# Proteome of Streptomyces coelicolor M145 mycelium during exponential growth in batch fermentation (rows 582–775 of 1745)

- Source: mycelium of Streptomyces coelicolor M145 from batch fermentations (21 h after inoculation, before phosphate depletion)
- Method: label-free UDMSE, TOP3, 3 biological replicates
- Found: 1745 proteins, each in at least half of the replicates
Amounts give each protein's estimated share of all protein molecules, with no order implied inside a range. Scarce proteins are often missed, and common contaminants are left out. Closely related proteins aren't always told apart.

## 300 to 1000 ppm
gene_or_accession,name
afsR,Regulatory protein AfsR
argS,Arginine--tRNA ligase
glyA,Serine hydroxymethyltransferase
hisD,Histidinol dehydrogenase
lgt1,Phosphatidylglycerol--prolipoprotein diacylglyceryl transferase 1
mshC,L-cysteine:1D-myo-inositol 2-amino-2-deoxy-alpha-D-glucopyranoside ligase
murG,UDP-N-acetylglucosamine--N-acetylmuramyl-(pentapeptide) pyrophosphoryl-undecaprenol N-acetylglucosamine transferase
prcB,Proteasome subunit beta
prfA,Peptide chain release factor 1
proA,Gamma-glutamyl phosphate reductase
ptsI,Phosphoenolpyruvate-protein phosphotransferase
purC,Phosphoribosylaminoimidazole-succinocarboxamide synthase
rph,Ribonuclease PH
SCO0167,UspA domain-containing protein
SCO0185,putative geranylgeranyl pyrophosphate synthase
SCO0217,nitrate reductase beta chain NarH2
SCO0604,Lipase
SCO0805,putative prolyl aminopeptidase.
SCO0906,Pyridoxamine 5'-phosphate oxidase N-terminal domain-containing protein
SCO1073,putative hydrogenase
SCO1346,putative 3-oxoacyl-[acyl-carrier protein] reductase
SCO1554,putative nicotinate-nucleotide- dimethylbenzimidazole phosphoribosyltransferase
SCO1622,5'-3' exonuclease
SCO1647,Proteasome accessory factor PafA2
SCO1745,putative two-component system response regulator
SCO1796,putative secreted protein
SCO1850,putative chelatase
SCO1857,putative bifunctional protein (CbiGH)
SCO1931,Nucleotidyltransferase
SCO1977,putative glutamate synthase small subunit
SCO2286,putative alkaline phosphatase
SCO2370,DUF3052 domain-containing protein
SCO2461,putative secreted protein
SCO2497,DUS-like FMN-binding domain-containing protein
SCO2532,PhoH-like protein
SCO2582,Peptidase M48 domain-containing protein
SCO2627,putative sugar-phosphate isomerase
SCO2883,putative cytochrome P450.
SCO2900,putative membrane protein.
SCO2910,putative cysteine synthase
SCO2949,UDP-N-acetylglucosamine transferase
SCO2958,putative transcriptional regulator
SCO2968,putative cell division protein
SCO2975,FHA domain-containing protein
SCO3052,putative UDP-glucose 6-dehydrogenase
SCO3145,putative secreted protein
SCO3405,putative hypoxanthine phosphoribosyltransferase
SCO3407,Zinc-dependent metalloprotease
SCO3556,putative secretory protein
SCO3580,putative transpeptidase
SCO3610,putative peptide hydrolase
SCO3808,Maleylpyruvate isomerase family mycothiol-dependent enzyme
SCO3818,putative two-component system response transcriptional regulator
SCO3823,putative quinone oxidoreductase
SCO3884,conserved hypothetical protein
SCO3887,putative partitioning or sporulation protein
SCO3897,Uncharacterized protein
SCO4228,putative phosphate transport system regulator
SCO4251,putative secreted protein
SCO4256,putative hydrolytic protein
SCO4268,Pentapeptide repeat-containing protein
SCO4298,putative carboxylesterase
SCO4439,putative D-alanyl-D-alanine carboxypeptidase
SCO4444,putative glutathione peroxidase
SCO4470,putative phosphoglycerate mutase
SCO4559,putative electron transfer oxidoreductase
SCO4687,Uncharacterized protein
SCO4826,putative membrane protein
SCO4912,putative aldehyde dehydrogenase
SCO4963,putative ABC transporter ATP-binding protein
SCO5262,putative dehydrogenase
SCO5381,Corrinoid adenosyltransferase
SCO5385,putative 3-hydroxybutyryl-coA dehydrogenase
SCO5444,putative glycogen phosphorylase
SCO5458,putative lipoprotein
SCO5580,putative prokaryotic docking protein
SCO5806,TerD domain-containing protein
SCO5892,polyketide synthase
SCO5998,putative UDP-N-acetylglucosamine transferase
SCO6065,putative secreted substrate-binding protein
SCO6096,putative lipoprotein
SCO6148,Radical SAM protein
SCO6216,Acyl-CoA thioesterase
SCO6456,putative hydrolytic protein
SCO6493,VOC domain-containing protein
SCO6607,SAM-dependent methyltransferase
SCO6638,GmrSD restriction endonucleases N-terminal domain-containing protein
SCO6832,methylmalonyll-CoA mutase
SCO6862,Uncharacterized protein
SCO7404,SAM-dependent methyltransferase
SCO7443,phosphoglucomutase.
secY,Protein translocase subunit SecY
sodN,Superoxide dismutase [Ni]
trpD1,Anthranilate phosphoribosyltransferase 1

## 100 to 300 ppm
id,name
argC,N-acetyl-gamma-glutamyl-phosphate reductase
argF,Ornithine carbamoyltransferase
argJ,Arginine biosynthesis bifunctional protein ArgJ
clpX,ATP-dependent Clp protease ATP-binding subunit ClpX
disA,DNA integrity scanning protein DisA
dxs2,1-deoxy-D-xylulose-5-phosphate synthase 2
fabH4,Beta-ketoacyl-[acyl-carrier-protein] synthase III 4
glnD,Bifunctional uridylyltransferase/uridylyl-removing enzyme
glnR,Transcriptional regulatory protein GlnR
hemL,"Glutamate-1-semialdehyde 2,1-aminomutase"
miaB,tRNA-2-methylthio-N(6)-dimethylallyladenosine synthase
murE,"UDP-N-acetylmuramoyl-L-alanyl-D-glutamate--2,6-diaminopimelate ligase"
pafA,Pup--protein ligase
pglY,ATPase PglY
pyrR,Bifunctional protein PyrR
rimP,Ribosome maturation factor RimP
SCO0072,putative secreted protein
SCO0472,putative secreted protein
SCO0498,putative peptide monooxygenase
SCO0524,possible gluconolactonase precursor
SCO0682,Uncharacterized protein
SCO0975,6-phosphogluconate 1-dehydrogenase
SCO1086,Transglutaminase-like domain-containing protein
SCO1094,putative tetR-family regulatory protein
SCO1251,putative integral membrane protein
SCO1319,putative membrane protein
SCO1405,putative heat shock protein (hsp90-family)
SCO1423,putative glycosyl transferase.
SCO1654,putative two-component response regulator
SCO1657,putative methionine synthase
SCO1701,putative acyl-CoA dehydrogenase
SCO1775,Nudix hydrolase domain-containing protein
SCO1788,GCN5-related N-acetyltransferase-like domain-containing protein
SCO1903,putative transport associated protein
SCO2012,putative branched chain amino acid transport ATP- binding protein
SCO2045,Mycothiol-dependent maleylpyruvate isomerase metal-binding domain-containing protein
SCO2206,Unknown Entry
SCO2321,putative secreted protein
SCO2434,putative sugar transporter sugar binding protein
SCO2447,Trypsin-co-occurring domain-containing protein
SCO2606,hypothetical protein
SCO2785,conserved hypothetical protein
SCO2969,cell division ATP-binding protein
SCO3025,mannose-6-phosphate isomerase
SCO3077,putative cystathionine beta-synthase
SCO3110,putative ABC transport system integral membrane protein
SCO3137,UDP-glucose 4-epimerase
SCO3157,putative penicillin-binding protein (putative secreted protein)
SCO3184,putative penicillin acylase (EC 3.5.1.11).
SCO3196,putative fructose-specific permease
SCO3275,putative merR-family transcriptional regulator
SCO3301,putative secreted protein
SCO3381,nicotinate-nucleotide pyrophophorylase
SCO3534,putative large ATP-binding protein
SCO3848,Probable serine/threonine-protein kinase SCO3848
SCO3853,putative membrane protein
SCO3896,putative RNA nucleotidyltransferase
SCO3951,Luciferase-like domain-containing protein
SCO3999,putative lipoprotein
SCO4013,putative secreted penicillin-binding protein
SCO4033,putative membrane protein
SCO4067,DNA polymerase III subunit gamma
SCO4163,putative secreted protein
SCO4173,Uncharacterized protein
SCO4242,putative membrane protein
SCO4403,putative formyltetrahydrofolate deformylase (fragment)
SCO4477,putative merR-family transcriptional regulatory protein
SCO4490,putative decarboxylase SCD69.10
SCO4651,Putative lipoprotein SCO4651
SCO4775,serine/threonine protein kinase
SCO4797,putative ATP-dependent DNA helicase II
SCO4858,putative succinate dehydrogenase membrane subunit
SCO5101,SPOR domain-containing protein
SCO5115,BldKD_ putative ABC transporter intracellular ATPase subunit
SCO5116,putative peptide transport system ATP-binding subunit
SCO5199,Zinc-dependent metalloprotease
SCO5304,putative sensor-like histidine kinase
SCO5544,putative membrane protein SC1C2.25c
SCO5552,putative regulator
SCO5657,aldehyde dehydrogenase
SCO5662,Aminodeoxyfutalosine deaminase
SCO5678,putative regulatory protein
SCO5725,ESAT-6-like protein
SCO5729,PPE domain-containing protein
SCO5869,DUF3710 domain-containing protein
SCO5897,putative oxidase
SCO6011,probable ABC-type transmembrane transport protein
SCO6019,Uncharacterized protein
SCO6026,fatty acid oxidation complex alpha-subunit
SCO6178,putative deacetylase (putative secreted protein)
SCO6341,putative exonuclease
SCO7244,probable long-chain-fatty-acid-CoA ligase.
SCO7271,putative ion channel subunit
SCO7353,thioredoxin-dependent peroxiredoxin
SCO7356,oxidoreductase.
SCO7477,putative membrane protein
secF,Protein translocase subunit SecF
thiE,Thiamine-phosphate synthase
trpB,Tryptophan synthase beta chain
uvrA,UvrABC system protein A